PC O-16:0_20:4

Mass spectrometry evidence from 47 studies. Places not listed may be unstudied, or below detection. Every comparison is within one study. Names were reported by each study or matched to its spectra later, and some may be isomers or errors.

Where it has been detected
  blood plasma (Homo sapiens)  9 studies
  blood plasma (Mus musculus)  4 studies
  MIA PaCa-2 cells (Homo sapiens)  3 studies
  liver (Mus musculus)  3 studies
  left ventricle (Homo sapiens)  2 studies
  PANC-1 cells (Homo sapiens)  2 studies
  heart (Mus musculus)  2 studies
  right ventricle (Ovis aries)  2 studies
  blood plasma (Rattus norvegicus)  2 studies
  1771 cells (Canis lupus familiaris)  1 study
  17CM98 cells (Canis lupus familiaris)  1 study
  Abram cells (Canis lupus familiaris)  1 study
  Angus cells (Canis lupus familiaris)  1 study
  Bliley cells (Canis lupus familiaris)  1 study
  C2 cells (Canis lupus familiaris)  1 study
  CML10C2 cells (Canis lupus familiaris)  1 study
  CML6M cells (Canis lupus familiaris)  1 study
  CMT12 cells (Canis lupus familiaris)  1 study
  CMT27 cells (Canis lupus familiaris)  1 study
  CTAC cells (Canis lupus familiaris)  1 study
  Cindy-HSA cells (Canis lupus familiaris)  1 study
  D17 cells (Canis lupus familiaris)  1 study
  DH82 cells (Canis lupus familiaris)  1 study
  Den-HSA cells (Canis lupus familiaris)  1 study
  Gracie cells (Canis lupus familiaris)  1 study
  HMPOS cells (Canis lupus familiaris)  1 study
  Jones cells (Canis lupus familiaris)  1 study
  Kinsey cells (Canis lupus familiaris)  1 study
  McKinley cells (Canis lupus familiaris)  1 study
  Moresco cells (Canis lupus familiaris)  1 study
  Nike cells (Canis lupus familiaris)  1 study
  OS24 cells (Canis lupus familiaris)  1 study
  OSA8 cells (Canis lupus familiaris)  1 study
  PARKS cells (Canis lupus familiaris)  1 study
  SB cells (Canis lupus familiaris)  1 study
  STSA-1 cells (Canis lupus familiaris)  1 study
  Tyler1 cells (Canis lupus familiaris)  1 study
  Tyler2 cells (Canis lupus familiaris)  1 study
  Yamane cells (Canis lupus familiaris)  1 study
  skeletal muscle (Danio rerio)  1 study
  HEK293 cells (Homo sapiens)  1 study
  tongue (Homo sapiens)  1 study
  dedifferentiated liposarcoma cells (Homo sapiens)  1 study
  blood (Homo sapiens)  1 study
  A375 cells (Homo sapiens)  1 study
  A549 cells (Homo sapiens)  1 study
  A549 cells (Homo sapiens with Rickettsia parkeri)  1 study
  amniotic fluid (Homo sapiens)  1 study
  HCT116 spheroids (Homo sapiens)  1 study
  HT-29 spheroids (Homo sapiens)  1 study
  aortic valve (Homo sapiens)  1 study
  U2OS cells (Homo sapiens)  1 study
  RCC4 cells (Homo sapiens)  1 study
  dorsolateral prefrontal cortex (Homo sapiens)  1 study
  C2C12 cells (Mus musculus)  1 study
  ear skin (Mus musculus)  1 study
  kidney (Mus musculus)  1 study
  small intestine (Mus musculus)  1 study
  testis (Mus musculus)  1 study
  white adipose tissue (Mus musculus)  1 study
  embryonic fibroblasts (Mus musculus)  1 study
  blood serum (Mus musculus)  1 study
  bone marrow myeloid cells (Mus musculus)  1 study
  heart ventricle (Mus musculus)  1 study
  liver tumor (Mus musculus)  1 study
  bone marrow-derived macrophages (Mus musculus)  1 study
  brain (Mus musculus)  1 study
  blood serum (Rattus norvegicus)  1 study
  kidney (Rattus norvegicus)  1 study
  lung (Rattus norvegicus)  1 study

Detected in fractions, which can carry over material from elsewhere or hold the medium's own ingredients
  skeletal muscle, mitochondria (Homo sapiens)  1 study
  heart, mitochondria (Mus musculus)  1 study
  blood plasma, lipoprotein fractions (Mus musculus)  1 study
  kidney cortex, mitochondria (Rattus norvegicus)  1 study

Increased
  ranolazine vs no ranolazine, in vemurafenib-resistant cells [human A375 melanoma cells]: 1.7-fold (n=4)
  pansteatitis vs healthy, in males [adipose tissue of wild-caught male Mozambique tilapia from Loskop Dam]: 9.1-fold (n=9)
  high-fat diet for 10 weeks vs chow diet, both in adult mice [blood plasma of male C57BL/6 mice]: 2.2-fold (n=10)
  alkylglycerol diet vs standard chow, in dilated cardiomyopathy [blood plasma of 26-week-old female mice]: 3.7-fold (n=7)
  alkylglycerol diet vs standard chow, in non-transgenic mice [blood plasma of 26-week-old female mice]: 4.1-fold (n=11)
  alkylglycerol diet vs standard chow, in dilated cardiomyopathy [blood plasma of 26-week-old male mice]: 2.3-fold (n=8)
  cerulenin (IC50, 48 h) vs control [human HCT 116 colorectal cancer spheroids]: 3.7-fold (n=5)
  alkylglycerol diet vs standard chow, in dilated cardiomyopathy [ventricles of 26-week-old female mice]: 4.3-fold (n=7)
  alkylglycerol diet vs standard chow, in non-transgenic mice [ventricles of 26-week-old female mice]: 8.4-fold (n=11)
  alkylglycerol diet vs standard chow, in dilated cardiomyopathy [ventricles of 26-week-old male mice]: 2.9-fold (n=8)
  alkylglycerol diet vs standard chow, in non-transgenic mice [ventricles of 26-week-old male mice]: 6.6-fold (n=7)
  dimerizer (24 h) vs untreated [human U2OS osteosarcoma cells expressing Dmr-PERK]: 1.6-fold (n=3)

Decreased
  diabetic kidney disease vs healthy control [blood plasma of adult human donors]: 1.7-fold (n=15)
  LPS plus IFNγ vs untreated [bone marrow-derived macrophages from mice]: 3.3-fold (n=4)
  Fads2 knockout vs wild type [ear skin of 8-10 week old male C57BL/6J mice]: 2-fold (n=3)
  Fads2 knockout vs wild type [kidney of 8-10 week old male C57BL/6J mice]: 3.7-fold (n=3)
  Fads2 knockout vs wild type [liver of 8-10 week old male C57BL/6J mice]: 5.3-fold (n=3)
  gemcitabine-resistant vs control [human Panc1 pancreatic ductal adenocarcinoma cells]: 2.3-fold (n=3)
  Fads2 knockout vs wild type [testis of 8-10 week old male C57BL/6J mice]: 3.2-fold (n=3)
  Fads2 knockout vs wild type [white adipose tissue of 8-10 week old male C57BL/6J mice]: 4.5-fold (n=3)